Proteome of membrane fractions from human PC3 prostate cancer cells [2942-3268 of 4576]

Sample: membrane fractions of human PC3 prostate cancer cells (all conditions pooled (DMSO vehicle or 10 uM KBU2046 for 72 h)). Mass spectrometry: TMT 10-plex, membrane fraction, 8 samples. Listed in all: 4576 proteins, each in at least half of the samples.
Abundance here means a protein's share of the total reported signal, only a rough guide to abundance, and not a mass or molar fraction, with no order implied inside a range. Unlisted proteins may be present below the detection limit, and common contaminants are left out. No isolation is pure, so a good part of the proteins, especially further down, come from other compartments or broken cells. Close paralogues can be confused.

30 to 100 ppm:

| Gene name | Accession | Description | Usual location |
| --- | --- | --- | --- |
| ABHD5 | Q8WTS1 | 1-acylglycerol-3-phosphate O-acyltransferase ABHD5 | cytoplasm and lipid droplet |
| ACAD10 | Q6JQN1 | Acyl-CoA dehydrogenase family member 10 |  |
| ADAM9 | Q13443 | Disintegrin and metalloproteinase domain-containing protein 9 | cell membrane and secreted |
| ADPRS | Q9NX46 | ADP-ribosylhydrolase ARH3 | nucleus and cytoplasm |
| AFAP1 | Q8N556 | Actin filament-associated protein 1 | cytoplasm and cytoskeleton |
| AFG2A | Q8NB90 | ATPase family gene 2 protein homolog A | cytoplasm and mitochondrion |
| AGO2 | Q9UKV8 | Protein argonaute-2 | cytoplasm and p-body |
| AGTRAP | Q6RW13 | Type-1 angiotensin II receptor-associated protein | endoplasmic reticulum and Golgi |
| AHCYL1 | O43865 | S-adenosylhomocysteine hydrolase-like protein 1 | endoplasmic reticulum and cytoplasm |
| ALAS1 | P13196 | 5-aminolevulinate synthase, non-specific, mitochondrial | mitochondrion |
| ALKBH7 | Q9BT30 | Alpha-ketoglutarate-dependent dioxygenase alkB homolog 7, mitochondrial | mitochondrion |
| AMMECR1 | Q9Y4X0 | Nuclear protein AMMECR1 | nucleus |
| AP5S1 | Q9NUS5 | AP-5 complex subunit sigma-1 | cytoplasm and cytosol |
| ARFIP1 | P53367 | Arfaptin-1 | Golgi |
| ARFIP2 | P53365 | Arfaptin-2 | Golgi |
| ARL6 | Q9H0F7 | ADP-ribosylation factor-like protein 6 | cell projection and cilium membrane |
| ARSB | P15848 | Arylsulfatase B | lysosome and cell surface |
| ATAD2 | Q6PL18 | ATPase family AAA domain-containing protein 2 | nucleus |
| ATP6V1B2 | P21281 | V-type proton ATPase subunit B, brain isoform | apical cell membrane and melanosome |
| ATP6V1H | Q9UI12 | V-type proton ATPase subunit H | cytoplasmic vesicle and clathrin-coated vesicle membrane |
| ATRN | O75882 | Attractin | cell membrane and secreted |
| B4GALT1 | P15291 | Beta-1,4-galactosyltransferase 1 | Golgi and cell membrane |
| BANF1 | O75531 | Barrier-to-autointegration factor | nucleus and chromosome |
| BCL2L1 | Q07817 | Bcl-2-like protein 1 | mitochondrion and cytoplasmic vesicle |
| BIN1 | O00499 | Myc box-dependent-interacting protein 1 | nucleus and cytoplasm |
| BTN2A1 | Q7KYR7 | Butyrophilin subfamily 2 member A1 | membrane |
| C19orf53 | Q9UNZ5 | Leydig cell tumor 10 kDa protein homolog |  |
| C2CD2L | O14523 | Phospholipid transfer protein C2CD2L | endoplasmic reticulum and cell membrane |
| C6orf89 | Q6UWU4 | Bombesin receptor-activated protein C6orf89 | Golgi and midbody |
| CAMSAP2 | Q08AD1 | Calmodulin-regulated spectrin-associated protein 2 | cytoplasm and cytoskeleton |
| CAPZA2 | P47755 | F-actin-capping protein subunit alpha-2 |  |
| CCDC102A | Q96A19 | Coiled-coil domain-containing protein 102A |  |
| CCDC59 | Q9P031 | Thyroid transcription factor 1-associated protein 26 | nucleus |
| CCDC6 | Q16204 | Coiled-coil domain-containing protein 6 | cytoplasm and cytoskeleton |
| CCDC88A | Q3V6T2 | Girdin | cell membrane and cytoplasm |
| CD59 | P13987 | CD59 glycoprotein | cell membrane and secreted |
| CD9 | P21926 | CD9 antigen | cell membrane and membrane |
| CDK12 | Q9NYV4 | Cyclin-dependent kinase 12 | nucleus |
| CDK13 | Q14004 | Cyclin-dependent kinase 13 | nucleus |
| CDK5RAP2 | Q96SN8 | CDK5 regulatory subunit-associated protein 2 | cytoplasm and cytoskeleton |
| CDKN2AIP | Q9NXV6 | CDKN2A-interacting protein | nucleus and nucleoplasm |
| CHD1 | O14646 | Chromodomain-helicase-DNA-binding protein 1 | nucleus and cytoplasm |
| CHRAC1 | Q9NRG0 | Chromatin accessibility complex protein 1 | nucleus |
| CHST12 | Q9NRB3 | Carbohydrate sulfotransferase 12 | Golgi |
| CIB1 | Q99828 | Calcium and integrin-binding protein 1 | membrane and cell membrane |
| CLASP2 | O75122 | CLIP-associating protein 2 | cytoplasm and cytoskeleton |
| CLMP | Q9H6B4 | CXADR-like membrane protein | cell junction and tight junction |
| COA7 | Q96BR5 | Cytochrome c oxidase assembly factor 7 | mitochondrion |
| COG2 | Q14746 | Conserved oligomeric Golgi complex subunit 2 | Golgi |
| COPS3 | Q9UNS2 | COP9 signalosome complex subunit 3 | cytoplasm and nucleus |
| COPS8 | Q99627 | COP9 signalosome complex subunit 8 | cytoplasm and nucleus |
| COQ3 | Q9NZJ6 | Ubiquinone biosynthesis O-methyltransferase, mitochondrial | mitochondrion |
| COX15 | Q7KZN9 | Heme A synthase COX15 | mitochondrion |
| CTSZ | Q9UBR2 | Cathepsin Z | lysosome |
| CWF19L1 | Q69YN2 | CWF19-like protein 1 |  |
| CYHR1 | Q6ZMK1 | Cysteine and histidine-rich protein 1 |  |
| CYP2U1 | Q7Z449 | Cytochrome P450 2U1 | endoplasmic reticulum and microsome membrane |
| CYP7B1 | O75881 | Cytochrome P450 7B1 | endoplasmic reticulum and microsome membrane |
| DAD1 | P61803 | Dolichyl-diphosphooligosaccharide--protein glycosyltransferase subunit DAD1 | endoplasmic reticulum |
| DAGLB | Q8NCG7 | Diacylglycerol lipase-beta | cell membrane |
| DCBLD2 | Q96PD2 | Discoidin, CUB and LCCL domain-containing protein 2 | membrane |
| DDX24 | Q9GZR7 | ATP-dependent RNA helicase DDX24 | cytoplasm and nucleus |
| DHX33 | Q9H6R0 | ATP-dependent RNA helicase DHX33 | nucleus and nucleolus |
| DIPK2A | Q8NDZ4 | Divergent protein kinase domain 2A | cytoplasmic vesicle and copi-coated vesicle |
| DNAJB1 | P25685 | DnaJ homolog subfamily B member 1 | cytoplasm and nucleus |
| DOCK4 | Q8N1I0 | Dedicator of cytokinesis protein 4 | cell membrane and cell projection |
| DPP4 | P27487 | Dipeptidyl peptidase 4 | secreted and cell membrane |
| DPP9 | Q86TI2 | Dipeptidyl peptidase 9 | cytoplasm and cytosol |
| DUT | P33316 | Deoxyuridine 5'-triphosphate nucleotidohydrolase, mitochondrial | nucleus and mitochondrion |
| EBAG9 | O00559 | Receptor-binding cancer antigen expressed on SiSo cells | Golgi |
| ECHDC1 | Q9NTX5 | Ethylmalonyl-CoA decarboxylase | cytoplasm and cytosol |
| EFR3A | Q14156 | Protein EFR3 homolog A | cell membrane and cytoplasm |
| EIF2AK3 | Q9NZJ5 | Eukaryotic translation initiation factor 2-alpha kinase 3 | endoplasmic reticulum |
| EMC10 | Q5UCC4 | ER membrane protein complex subunit 10 | endoplasmic reticulum and secreted |
| ENPP1 | P22413 | Ectonucleotide pyrophosphatase/phosphodiesterase family member 1 | cell membrane and basolateral cell membrane |
| ENTPD6 | O75354 | Ectonucleoside triphosphate diphosphohydrolase 6 | Golgi and secreted |
| ENY2 | Q9NPA8 | Transcription and mRNA export factor ENY2 | nucleus and nucleoplasm |
| EPHB2 | P29323 | Ephrin type-B receptor 2 | cell membrane and cell projection |
| ERCC6 | Q03468 | DNA excision repair protein ERCC-6 | nucleus and chromosome |
| EXOSC8 | Q96B26 | Exosome complex component RRP43 | cytoplasm and nucleus |
| EXOSC9 | Q06265 | Exosome complex component RRP45 | cytoplasm and nucleus |
| FAM111B | Q6SJ93 | Serine protease FAM111B |  |
| FAM133B | Q5BKY9 | Protein FAM133B |  |
| FAM83H | Q6ZRV2 | Protein FAM83H | cytoplasm and cytoskeleton |
| FDFT1 | P37268 | Squalene synthase | endoplasmic reticulum |
| FHL1 | Q13642 | Four and a half LIM domains protein 1 | cytoplasm and nucleus |
| FIP1L1 | Q6UN15 | Pre-mRNA 3'-end-processing factor FIP1 | nucleus |
| FN3K | Q9H479 | Fructosamine-3-kinase |  |
| FRS2 | Q8WU20 | Fibroblast growth factor receptor substrate 2 | endomembrane system |
| FUCA1 | P04066 | Tissue alpha-L-fucosidase | lysosome |
| FYTTD1 | Q96QD9 | UAP56-interacting factor | nucleus and nucleoplasm |
| GABARAPL2 | P60520 | Gamma-aminobutyric acid receptor-associated protein-like 2 | cytoplasmic vesicle and autophagosome |
| GALNT7 | Q86SF2 | N-acetylgalactosaminyltransferase 7 | Golgi |
| GIGYF2 | Q6Y7W6 | GRB10-interacting GYF protein 2 |  |
| GIPC1 | O14908 | PDZ domain-containing protein GIPC1 | cytoplasm and membrane |
| GLE1 | Q53GS7 | mRNA export factor GLE1 | nucleus and cytoplasm |
| GLIPR2 | Q9H4G4 | Golgi-associated plant pathogenesis-related protein 1 | Golgi |
| GMEB2 | Q9UKD1 | Glucocorticoid modulatory element-binding protein 2 | nucleus and cytoplasm |
| GNAI3 | P08754 | Guanine nucleotide-binding protein G(i) subunit alpha-3 | cytoplasm and cell membrane |
| GNPTG | Q9UJJ9 | N-acetylglucosamine-1-phosphotransferase subunit gamma | secreted and Golgi |
| GORASP2 | Q9H8Y8 | Golgi reassembly-stacking protein 2 | Golgi and endoplasmic reticulum |
| GRK6 | P43250 | G protein-coupled receptor kinase 6 | membrane |
| GRWD1 | Q9BQ67 | Glutamate-rich WD repeat-containing protein 1 | nucleus and nucleolus |
| H4C1 | P62805 | Histone H4 | nucleus and chromosome |
| HACD2 | Q6Y1H2 | Very-long-chain (3R)-3-hydroxyacyl-CoA dehydratase 2 | endoplasmic reticulum |
| HBS1L | Q9Y450 | HBS1-like protein | cytoplasm |
| HDAC1 | Q13547 | Histone deacetylase 1 | nucleus |
| HEATR5B | Q9P2D3 | HEAT repeat-containing protein 5B | cytoplasm and perinuclear region |
| HELZ2 | Q9BYK8 | 3'-5' exoribonuclease HELZ2 | cytoplasm |
| HIBADH | P31937 | 3-hydroxyisobutyrate dehydrogenase, mitochondrial | mitochondrion |
| HSPA4L | O95757 | Heat shock 70 kDa protein 4L | cytoplasm and nucleus |
| IBA57 | Q5T440 | Iron-sulfur cluster assembly factor IBA57, mitochondrial | mitochondrion |
| INSR | P06213 | Insulin receptor | cell membrane and late endosome |
| INTS3 | Q68E01 | Integrator complex subunit 3 | nucleus and cytoplasm |
| IRF2BP2 | Q7Z5L9 | Interferon regulatory factor 2-binding protein 2 | cytoplasm and nucleus |
| JPT1 | Q9UK76 | Jupiter microtubule associated homolog 1 | nucleus and cytoplasm |
| KHDC4 | Q7Z7F0 | KH homology domain-containing protein 4 | nucleus and cytoplasm |
| KIDINS220 | Q9ULH0 | Kinase D-interacting substrate of 220 kDa | membrane and late endosome |
| KIF16B | Q96L93 | Kinesin-like protein KIF16B | cytoplasm and cytoskeleton |
| KLC2 | Q9H0B6 | Kinesin light chain 2 | cytoplasm and cytoskeleton |
| LAD1 | O00515 | Ladinin-1 | secreted and extracellular space |
| LAMTOR3 | Q9UHA4 | Ragulator complex protein LAMTOR3 | late endosome membrane |
| LENG8 | Q96PV6 | Leukocyte receptor cluster member 8 |  |
| LOXL2 | Q9Y4K0 | Lysyl oxidase homolog 2 | secreted and extracellular space |
| LRATD2 | Q96KN1 | Protein LRATD2 |  |
| LRCH3 | Q96II8 | DISP complex protein LRCH3 | cytoplasm |
| LTN1 | O94822 | E3 ubiquitin-protein ligase listerin | cytoplasm and cytosol |
| LYRM7 | Q5U5X0 | Complex III assembly factor LYRM7 | mitochondrion |
| MAD1L1 | Q9Y6D9 | Mitotic spindle assembly checkpoint protein MAD1 | nucleus and chromosome |
| MAK16 | Q9BXY0 | Protein MAK16 homolog | nucleus and nucleolus |
| MAN1B1 | Q9UKM7 | Endoplasmic reticulum mannosyl-oligosaccharide 1,2-alpha-mannosidase | endoplasmic reticulum |
| MAP2K2 | P36507 | Dual specificity mitogen-activated protein kinase kinase 2 | cytoplasm and membrane |
| MARCHF5 | Q9NX47 | E3 ubiquitin-protein ligase MARCHF5 | mitochondrion and endoplasmic reticulum |
| MARK2 | Q7KZI7 | Serine/threonine-protein kinase MARK2 | cell membrane and cytoplasm |
| MBNL1 | Q9NR56 | Muscleblind-like protein 1 | nucleus and cytoplasm |
| MBOAT2 | Q6ZWT7 | Membrane-bound glycerophospholipid O-acyltransferase 2 | endoplasmic reticulum |
| MCRIP1 | C9JLW8 | Mapk-regulated corepressor-interacting protein 1 | nucleus and cytoplasm |
| MED25 | Q71SY5 | Mediator of RNA polymerase II transcription subunit 25 | nucleus |
| MED6 | O75586 | Mediator of RNA polymerase II transcription subunit 6 | nucleus |
| METAP1 | P53582 | Methionine aminopeptidase 1 | cytoplasm |
| MGAT2 | Q10469 | Alpha-1,6-mannosyl-glycoprotein 2-beta-N-acetylglucosaminyltransferase | Golgi |
| MGLL | Q99685 | Monoglyceride lipase | cytoplasm and cytosol |
| MICU2 | Q8IYU8 | Calcium uptake protein 2, mitochondrial | mitochondrion |
| MIEF1 | Q9NQG6 | Mitochondrial dynamics protein MIEF1 | mitochondrion |
| MINK1 | Q8N4C8 | Misshapen-like kinase 1 | cytoplasm and postsynaptic density |
| MPZL1 | O95297 | Myelin protein zero-like protein 1 | membrane |
| MRPL54 | Q6P161 | Large ribosomal subunit protein mL54 | mitochondrion |
| MRPS11 | P82912 | Small ribosomal subunit protein uS11m | mitochondrion |
| MRPS24 | Q96EL2 | Small ribosomal subunit protein uS3m | mitochondrion |
| MRPS33 | Q9Y291 | Small ribosomal subunit protein mS33 | mitochondrion |
| MT-ND4 | P03905 | NADH-ubiquinone oxidoreductase chain 4 | mitochondrion |
| MTG1 | Q9BT17 | Mitochondrial ribosome-associated GTPase 1 | mitochondrion |
| MTX2 | O75431 | Metaxin-2 | mitochondrion |
| MVP | Q14764 | Major vault protein | cytoplasm and nucleus |
| NCBP3 | Q53F19 | Nuclear cap-binding protein subunit 3 | nucleus and cytoplasm |
| NDUFA11 | Q86Y39 | NADH dehydrogenase [ubiquinone] 1 alpha subcomplex subunit 11 | mitochondrion |
| NDUFAF6 | Q330K2 | NADH dehydrogenase (ubiquinone) complex I, assembly factor 6 | mitochondrion and cytoplasm |
| NDUFB4 | O95168 | NADH dehydrogenase [ubiquinone] 1 beta subcomplex subunit 4 | mitochondrion |
| NDUFS6 | O75380 | NADH dehydrogenase [ubiquinone] iron-sulfur protein 6, mitochondrial | mitochondrion |
| NELFCD | Q8IXH7 | Negative elongation factor C/D | nucleus |
| NELFE | P18615 | Negative elongation factor E | nucleus and chromosome |
| NEU1 | Q99519 | Sialidase-1 | lysosome and cell membrane |
| NME3 | Q13232 | Nucleoside diphosphate kinase 3 | mitochondrion and cytoplasm |
| NOL10 | Q9BSC4 | Nucleolar protein 10 | nucleus and nucleolus |
| NPM3 | O75607 | Nucleoplasmin-3 | nucleus and nucleolus |
| NSD2 | O96028 | Histone-lysine N-methyltransferase NSD2 | nucleus and chromosome |
| NSFL1C | Q9UNZ2 | NSFL1 cofactor p47 | nucleus and Golgi |
| NTPCR | Q9BSD7 | Cancer-related nucleoside-triphosphatase |  |
| NUDT12 | Q9BQG2 | NAD-capped RNA hydrolase NUDT12 | cytoplasm and peroxisome |
| NUS1 | Q96E22 | Dehydrodolichyl diphosphate synthase complex subunit NUS1 | endoplasmic reticulum |
| OSBP2 | Q969R2 | Oxysterol-binding protein 2 | membrane and cytoplasmic vesicle |
| PAFAH2 | Q99487 | Platelet-activating factor acetylhydrolase 2, cytoplasmic | cytoplasm and membrane |
| PAK4 | O96013 | Serine/threonine-protein kinase PAK 4 | cytoplasm |
| PAXBP1 | Q9Y5B6 | PAX3- and PAX7-binding protein 1 | nucleus |
| PCDHB2 | Q9Y5E7 | Protocadherin beta-2 | cell membrane |
| PCIF1 | Q9H4Z3 | mRNA (2'-O-methyladenosine-N(6)-)-methyltransferase | nucleus |
| PDLIM5 | Q96HC4 | PDZ and LIM domain protein 5 | postsynaptic density and presynapse |
| PEPD | P12955 | Xaa-Pro dipeptidase |  |
| PEX13 | Q92968 | Peroxisomal membrane protein PEX13 | peroxisome |
| PFDN1 | O60925 | Prefoldin subunit 1 |  |
| PFKM | P08237 | ATP-dependent 6-phosphofructokinase, muscle type | cytoplasm |
| PGM1 | P36871 | Phosphoglucomutase-1 | cytoplasm |
| PIEZO1 | Q92508 | Piezo-type mechanosensitive ion channel component 1 | endoplasmic reticulum and cell membrane |
| PIP4K2A | P48426 | Phosphatidylinositol 5-phosphate 4-kinase type-2 alpha | cell membrane and nucleus |
| PLAT | P00750 | Tissue-type plasminogen activator | secreted and extracellular space |
| PLAU | P00749 | Urokinase-type plasminogen activator | secreted |
| PLCD1 | P51178 | 1-phosphatidylinositol 4,5-bisphosphate phosphodiesterase delta-1 |  |
| PLCD3 | Q8N3E9 | 1-phosphatidylinositol 4,5-bisphosphate phosphodiesterase delta-3 | membrane and cytoplasm |
| PLEKHG3 | A1L390 | Pleckstrin homology domain-containing family G member 3 | cytoplasm and cytoskeleton |
| PMVK | Q15126 | Phosphomevalonate kinase | cytoplasm and cytosol |
| POGZ | Q7Z3K3 | Pogo transposable element with ZNF domain | nucleus and chromosome |
| POU2F1 | P14859 | POU domain, class 2, transcription factor 1 | nucleus |
| PPFIA1 | Q13136 | Liprin-alpha-1 | cytoplasm and cell cortex |
| PPIP5K2 | O43314 | Inositol hexakisphosphate and diphosphoinositol-pentakisphosphate kinase 2 | cytoplasm and cytosol |
| PPP1CA | P62136 | Serine/threonine-protein phosphatase PP1-alpha catalytic subunit | cytoplasm and nucleus |
| PPP4R1 | Q8TF05 | Serine/threonine-protein phosphatase 4 regulatory subunit 1 |  |
| PPTC7 | Q8NI37 | Protein phosphatase PTC7 homolog | mitochondrion |
| PQBP1 | O60828 | Polyglutamine-binding protein 1 | nucleus and cytoplasmic granule |
| PRKAR1B | P31321 | cAMP-dependent protein kinase type I-beta regulatory subunit | cell membrane |
| PRMT5 | O14744 | Protein arginine N-methyltransferase 5 | cytoplasm and nucleus |
| PSEN1 | P49768 | Presenilin-1 | endoplasmic reticulum and Golgi |
| PXN | P49023 | Paxillin | cytoplasm and cytoskeleton |
| PYCR1 | P32322 | Pyrroline-5-carboxylate reductase 1, mitochondrial | mitochondrion |
| QSER1 | Q2KHR3 | Glutamine and serine-rich protein 1 | chromosome |
| RAB24 | Q969Q5 | Ras-related protein Rab-24 | cytoplasm and cytosol |
| RAB34 | Q9BZG1 | Ras-related protein Rab-34 | cytoplasm and Golgi |
| RAB3B | P20337 | Ras-related protein Rab-3B | cell membrane and Golgi |
| RAB3GAP1 | Q15042 | Rab3 GTPase-activating protein catalytic subunit | cytoplasm and endoplasmic reticulum |
| RAD54L2 | Q9Y4B4 | Helicase ARIP4 | nucleus |
| RALGAPB | Q86X10 | Ral GTPase-activating protein subunit beta |  |
| RBFOX1 | Q9NWB1 | RNA binding protein fox-1 homolog 1 | nucleus and cytoplasm |
| RBM3 | P98179 | RNA-binding protein 3 | nucleus and cytoplasm |
| RBMS1 | P29558 | RNA-binding motif, single-stranded-interacting protein 1 | nucleus |
| RHOT1 | Q8IXI2 | Mitochondrial Rho GTPase 1 | mitochondrion |
| RPL37A | P61513 | Large ribosomal subunit protein eL43 | cytoplasm |
| RPRD1A | Q96P16 | Regulation of nuclear pre-mRNA domain-containing protein 1A | nucleus |
| RPRD1B | Q9NQG5 | Regulation of nuclear pre-mRNA domain-containing protein 1B | nucleus |
| RPS19BP1 | Q86WX3 | Active regulator of SIRT1 | nucleus and nucleolus |
| RPS21 | P63220 | Small ribosomal subunit protein eS21 | cytoplasm and cytosol |
| RPS26 | P62854 | Small ribosomal subunit protein eS26 | cytoplasm and cytosol |
| RPS28 | P62857 | Small ribosomal subunit protein eS28 | cytoplasm and cytosol |
| RSU1 | Q15404 | Ras suppressor protein 1 |  |
| RTCA | O00442 | RNA 3'-terminal phosphate cyclase | nucleus and nucleoplasm |
| RTF2 | Q9BY42 | Replication termination factor 2 | chromosome |
| RTN3 | O95197 | Reticulon-3 | endoplasmic reticulum and Golgi |
| SAMD4B | Q5PRF9 | Protein Smaug homolog 2 | cytoplasm and nucleus |
| SAR1B | Q9Y6B6 | Small COPII coat GTPase SAR1B | endoplasmic reticulum and Golgi |
| SCAF8 | Q9UPN6 | SR-related and CTD-associated factor 8 | nucleus |
| SDC1 | P18827 | Syndecan-1 | membrane and secreted |
| SDR39U1 | Q9NRG7 | Epimerase family protein SDR39U1 |  |
| SELENOT | P62341 | Thioredoxin reductase-like selenoprotein T | endoplasmic reticulum |
| SENP1 | Q9P0U3 | Sentrin-specific protease 1 | nucleus and cytoplasm |
| SF3A2 | Q15428 | Splicing factor 3A subunit 2 | nucleus |
| SF3B6 | Q9Y3B4 | Splicing factor 3B subunit 6 | nucleus |
| SFXN4 | Q6P4A7 | Sideroflexin-4 | mitochondrion |
| SH3GLB2 | Q9NR46 | Endophilin-B2 | cytoplasm |
| SHCBP1 | Q8NEM2 | SHC SH2 domain-binding protein 1 | midbody and cytoplasm |
| SIGIRR | Q6IA17 | Single Ig IL-1-related receptor | membrane |
| SLC25A10 | Q9UBX3 | Mitochondrial dicarboxylate carrier | mitochondrion |
| SLC25A30 | Q5SVS4 | Kidney mitochondrial carrier protein 1 | mitochondrion |
| SLC25A4 | P12235 | ADP/ATP translocase 1 | mitochondrion and membrane |
| SLC25A44 | Q96H78 | Solute carrier family 25 member 44 | mitochondrion |
| SLC26A11 | Q86WA9 | Sodium-independent sulfate anion transporter | cell membrane and lysosome |
| SLC29A1 | Q99808 | Equilibrative nucleoside transporter 1 | basolateral cell membrane and apical cell membrane |
| SLC30A5 | Q8TAD4 | Proton-coupled zinc antiporter SLC30A5 | Golgi and cytoplasmic vesicle |
| SLC35A3 | Q9Y2D2 | UDP-N-acetylglucosamine transporter | Golgi |
| SLC38A10 | Q9HBR0 | Solute carrier family 38 member 10 | membrane |
| SLC5A3 | P53794 | Sodium/myo-inositol cotransporter | apical cell membrane and basolateral cell membrane |
| SLC67A1 | Q96BI1 | Solute carrier family 67 member A1 | apical cell membrane |
| SMIM12 | Q96EX1 | Small integral membrane protein 12 | membrane |
| SMNDC1 | O75940 | Survival of motor neuron-related-splicing factor 30 | nucleus and cajal body |
| SNRPF | P62306 | Small nuclear ribonucleoprotein F | cytoplasm and cytosol |
| SNU13 | P55769 | NHP2-like protein 1 | nucleus and nucleolus |
| SNX19 | Q92543 | Sorting nexin-19 | early endosome membrane and cytoplasmic vesicle membrane |
| SNX8 | Q9Y5X2 | Sorting nexin-8 | early endosome membrane |
| SPG7 | Q9UQ90 | Mitochondrial inner membrane m-AAA protease component paraplegin | mitochondrion |
| SRXN1 | Q9BYN0 | Sulfiredoxin-1 | cytoplasm |
| STAG2 | Q8N3U4 | Cohesin subunit SA-2 | nucleus and chromosome |
| STARD7 | Q9NQZ5 | StAR-related lipid transfer protein 7, mitochondrial | mitochondrion |
| STK25 | O00506 | Serine/threonine-protein kinase 25 | cytoplasm and Golgi |
| STK4 | Q13043 | Serine/threonine-protein kinase 4 | cytoplasm and nucleus |
| STRN3 | Q13033 | Striatin-3 | cytoplasm and membrane |
| STX16 | O14662 | Syntaxin-16 | Golgi and cytoplasm |
| SUB1 | P53999 | Activated RNA polymerase II transcriptional coactivator p15 | nucleus |
| SYNE2 | Q8WXH0 | Nesprin-2 | nucleus and sarcoplasmic reticulum membrane |
| SYVN1 | Q86TM6 | E3 ubiquitin-protein ligase synoviolin | endoplasmic reticulum |
| TAF2 | Q6P1X5 | Transcription initiation factor TFIID subunit 2 | nucleus |
| TATDN1 | Q6P1N9 | Deoxyribonuclease TATDN1 | nucleus |
| TBC1D10A | Q9BXI6 | TBC1 domain family member 10A | cell projection and microvillus |
| TBC1D10B | Q4KMP7 | TBC1 domain family member 10B | cytoplasm and cell membrane |
| TEFM | Q96QE5 | Transcription elongation factor, mitochondrial | mitochondrion |
| TGFB2 | P61812 | Transforming growth factor beta-2 proprotein | secreted and extracellular space |
| TGOLN2 | O43493 | Trans-Golgi network integral membrane protein 2 | cell membrane and Golgi |
| THNSL1 | Q8IYQ7 | Threonine synthase-like 1 |  |
| TIMP2 | P16035 | Metalloproteinase inhibitor 2 | secreted |
| TLR2 | O60603 | Toll-like receptor 2 | membrane and cytoplasmic vesicle |
| TM9SF1 | O15321 | Transmembrane 9 superfamily member 1 | lysosome and cytoplasmic vesicle |
| TMCC3 | Q9ULS5 | Transmembrane and coiled-coil domain protein 3 | endoplasmic reticulum |
| TMEM120A | Q9BXJ8 | Transmembrane protein 120A | cell membrane and nucleus |
| TMEM168 | Q9H0V1 | Transmembrane protein 168 | nucleus |
| TMEM209 | Q96SK2 | Transmembrane protein 209 | membrane and nucleus |
| TMEM41A | Q96HV5 | Transmembrane protein 41A | membrane |
| TMEM9 | Q9P0T7 | Proton-transporting V-type ATPase complex assembly regulator TMEM9 | lysosome and late endosome membrane |
| TMSB10 | P63313 | Thymosin beta-10 | cytoplasm and cytoskeleton |
| TMUB1 | Q9BVT8 | Transmembrane and ubiquitin-like domain-containing protein 1 | membrane and postsynaptic cell membrane |
| TNFRSF21 | O75509 | Tumor necrosis factor receptor superfamily member 21 | cell membrane |
| TOLLIP | Q9H0E2 | Toll-interacting protein | cytoplasm and endosome |
| TOMM7 | Q9P0U1 | Mitochondrial import receptor subunit TOM7 homolog | mitochondrion |
| TPRKB | Q9Y3C4 | EKC/KEOPS complex subunit TPRKB | cytoplasm and cytosol |
| TRAPPC5 | Q8IUR0 | Trafficking protein particle complex subunit 5 | Golgi and endoplasmic reticulum |
| TRMT5 | Q32P41 | tRNA (guanine(37)-N(1))-methyltransferase | mitochondrion and nucleus |
| TRRAP | Q9Y4A5 | Transformation/transcription domain-associated protein | nucleus |
| TSPYL5 | Q86VY4 | Testis-specific Y-encoded-like protein 5 |  |
| TTC1 | Q99614 | Tetratricopeptide repeat protein 1 |  |
| TTK | P33981 | Dual specificity protein kinase TTK |  |
| TTYH3 | Q9C0H2 | Protein tweety homolog 3 | cell membrane |
| TUBA1C | Q9BQE3 | Tubulin alpha-1C chain | cytoplasm and cytoskeleton |
| TUBG1 | P23258 | Tubulin gamma-1 chain | cytoplasm and cytoskeleton |
| TUBGCP2 | Q9BSJ2 | Gamma-tubulin complex component 2 | cytoplasm and cytoskeleton |
| TUBGCP3 | Q96CW5 | Gamma-tubulin complex component 3 | cytoplasm and cytoskeleton |
| TWF1 | Q12792 | Twinfilin-1 | cytoplasm and cytoskeleton |
| TWSG1 | Q9GZX9 | Twisted gastrulation protein homolog 1 | secreted |
| UBAC2 | Q8NBM4 | Ubiquitin-associated domain-containing protein 2 | endoplasmic reticulum |
| UBL3 | O95164 | Ubiquitin-like protein 3 | cell membrane |
| UBL4A | P11441 | Ubiquitin-like protein 4A | cytoplasm and cytosol |
| UBLCP1 | Q8WVY7 | Ubiquitin-like domain-containing CTD phosphatase 1 | nucleus |
| UBQLN2 | Q9UHD9 | Ubiquilin-2 | cytoplasm and nucleus |
| UFC1 | Q9Y3C8 | Ubiquitin-fold modifier-conjugating enzyme 1 |  |
| USP14 | P54578 | Ubiquitin carboxyl-terminal hydrolase 14 | cytoplasm and cell membrane |
| USP5 | P45974 | Ubiquitin carboxyl-terminal hydrolase 5 | cytoplasm and stress granule |
| UTP11 | Q9Y3A2 | Probable U3 small nucleolar RNA-associated protein 11 | nucleus and nucleolus |
| VBP1 | P61758 | Prefoldin subunit 3 | cytoplasm and nucleus |
| VCPIP1 | Q96JH7 | Deubiquitinating protein VCPIP1 | nucleus and cytoplasm |
| VPS33A | Q96AX1 | Vacuolar protein sorting-associated protein 33A | cytoplasmic vesicle and late endosome membrane |
| VPS37B | Q9H9H4 | Vacuolar protein sorting-associated protein 37B | late endosome membrane |
| VTA1 | Q9NP79 | Vacuolar protein sorting-associated protein VTA1 homolog | cytoplasm and endosome membrane |
| WDR12 | Q9GZL7 | Ribosome biogenesis protein WDR12 | nucleus and nucleolus |
| WDR18 | Q9BV38 | WD repeat-containing protein 18 | nucleus and nucleolus |
| WDR46 | O15213 | WD repeat-containing protein 46 | nucleus and nucleolus |
| YIPF5 | Q969M3 | Protein YIPF5 | endoplasmic reticulum and Golgi |
| YTHDC1 | Q96MU7 | YTH domain-containing protein 1 | nucleus |
| YTHDF3 | Q7Z739 | YTH domain-containing family protein 3 | cytoplasm and cytosol |
| ZDHHC20 | Q5W0Z9 | Palmitoyltransferase ZDHHC20 | Golgi and cell membrane |
| ZFC3H1 | O60293 | Zinc finger C3H1 domain-containing protein | nucleus |
| ZNF622 | Q969S3 | Cytoplasmic 60S subunit biogenesis factor ZNF622 | cytoplasm and nucleus |
| ZNHIT6 | Q9NWK9 | Box C/D snoRNA protein 1 |  |
| ZWINT | O95229 | Outer kinetochore KNL1 complex subunit ZWINT | nucleus and chromosome |